yugH, Putative aminotransferase YugH, Bacillus subtilis

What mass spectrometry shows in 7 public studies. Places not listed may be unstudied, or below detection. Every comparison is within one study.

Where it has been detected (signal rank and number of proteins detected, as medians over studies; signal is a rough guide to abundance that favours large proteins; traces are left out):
  pellicle biofilm — no. 630 of 2500 (1 study)
  cultured cells — no. 870 of 1700 (6 studies, 570 to 1100)

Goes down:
  Bacillus subtilis PY79 wild-type cells; 3% ethanol (60 min) vs untreated: 1.5x (n=3)
  Bacillus subtilis PY79 cells with stop codons in rsbRA and rsbS and deletion of other stressosome components; 3% ethanol (60 min) vs untreated, in rsbRA/rsbS stop-codon strain: 1.7x (n=3)
  Bacillus subtilis 168 cells grown in LB; ymcA deletion vs wild type, late exponential phase: 1.9x (n=4)
  pellicle biofilm of Bacillus subtilis NCIB 3610; 32 h vs 8 h of biofilm growth: 1.8x (n=3)